## ISPH, 4-hydroxy-3-methylbut-2-enyl diphosphate reductase, chloroplastic in Arabidopsis thaliana

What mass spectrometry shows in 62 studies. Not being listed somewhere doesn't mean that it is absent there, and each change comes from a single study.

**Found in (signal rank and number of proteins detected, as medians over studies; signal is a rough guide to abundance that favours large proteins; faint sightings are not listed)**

seedling [#880 of 3900 (20 studies, middle half 680 to 1300)]
whole plant [#960 of 4600 (5 studies, 830 to 3500)]
cell suspension culture [#1000 of 4800 (1 study)]
rosette [#810 of 3100 (4 studies, 420 to 1300)]
leaf [#790 of 2700 (12 studies, middle half 590 to 1000)]
shoot [#1100 of 4400 (5 studies, 620 to 2500)]
seedling (Arabidopsis thaliana with Actinacidiphila cocklensis) [#1000 of 2400 (1 study)]
leaf epidermis [#1300 of 3700 (1 study)]
cultured cells [#1200 of 3500 (3 studies, 220 to 2500)]
seedling (Arabidopsis thaliana with Actinacidiphila bryophytorum) [#1100 of 2400 (1 study)]
leaf epidermis (Arabidopsis thaliana with Fusarium graminearum) [#1400 of 3600 (1 study)]
mature pollen [#1800 of 3700 (1 study)]
root [#2800 of 7100 (4 studies, 1200 to 3500)]
dry seed [#1900 of 2800 (1 study)]
seed [#3100 of 7800 (1 study)]

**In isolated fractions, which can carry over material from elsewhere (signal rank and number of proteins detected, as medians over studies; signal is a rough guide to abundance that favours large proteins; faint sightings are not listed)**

leaf, chloroplasts [#340 of 1400 (1 study)]
chloroplasts [#630 of 3700 (1 study)]
cell suspension culture, soluble fraction [#940 of 6000 (1 study)]
cotyledon, soluble fraction [#540 of 1800 (1 study)]

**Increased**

72 h vs 48 h after imbibition, in seeds of Arabidopsis thaliana Col-0: 8.6-fold (n=3)
clpc1 mutant vs wild type, in seedlings of Arabidopsis thaliana Col-0: 1.8-fold (n=3)
24 h white light vs 0 h (etiolated), in whole seedlings of Arabidopsis thaliana Col-0 grown 3 days in the dark: 2.3-fold (n=3)
48 h white light vs 0 h (etiolated), in whole seedlings of Arabidopsis thaliana Col-0 grown 3 days in the dark: 3-fold (n=3)
72 h white light vs 0 h (etiolated), in whole seedlings of Arabidopsis thaliana Col-0 grown 3 days in the dark: 3.8-fold (n=3)
96 h white light vs 0 h (etiolated), in whole seedlings of Arabidopsis thaliana Col-0 grown 3 days in the dark: 3.9-fold (n=3)
light-grown vs dark-grown, in Arabidopsis thaliana cell suspension cultures: 2.3-fold (n=4)

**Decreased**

phosphate vs phosphate-starved, in Arabidopsis thaliana suspension cell cultures: 1.6-fold (n=4)
simultaneous copper and iron deficiency vs control, in rosette leaves of hydroponically grown Arabidopsis thaliana Col-0 plants: 1.9-fold (n=4)
cold (5 °C, 7 days) in the dark vs 20 °C at standard light, both with dexamethasone, in leaves of hydroponically grown Arabidopsis thaliana Col-0 wild-type plants: 2.4-fold
cold (5 °C, 7 days) in the dark vs 20 °C at standard light, both with dexamethasone, in leaves of hydroponically grown Arabidopsis thaliana plants carrying dexamethasone-inducible HvCKX2 (DEX:CKX): 2.4-fold
pNHP1 line vs wild type, in leaves of 28-day-old Arabidopsis thaliana plants: 1.8-fold (n=3)
pNHP2 line vs wild type, in leaves of 28-day-old Arabidopsis thaliana plants: 2.1-fold (n=3)
150 mM NaCl for 2 days vs untreated, in Col-0, in seedlings of Arabidopsis thaliana Col-0: 1.8-fold (n=3)
lincomycin vs untreated, in Col-0, in 6-day-old Arabidopsis thaliana Col-0 seedlings: 2.3-fold (n=3)
lincomycin vs untreated, in gun1-102 mutant, in 6-day-old Arabidopsis thaliana gun1-102 mutant seedlings: 2.2-fold (n=3)
carbon starvation vs control with carbon, in Arabidopsis thaliana Col-0 plants: 1.9-fold (n=4)
carbon starvation vs control with carbon, in atg5 knockout, in Arabidopsis thaliana plants: 4.7-fold (n=4)
nitrogen starvation vs control with nitrogen, in atg5 knockout, in Arabidopsis thaliana plants: 3.4-fold (n=4)
carbon starvation vs control with carbon, in atg7 knockout, in Arabidopsis thaliana plants: 3.9-fold (n=4); this study has 3 more such comparisons

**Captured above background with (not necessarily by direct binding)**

AHA-labelled click enrichment vs no-AHA control, in click-enriched newly synthesized proteins from Arabidopsis thaliana seedlings: 2.1-fold (n=4)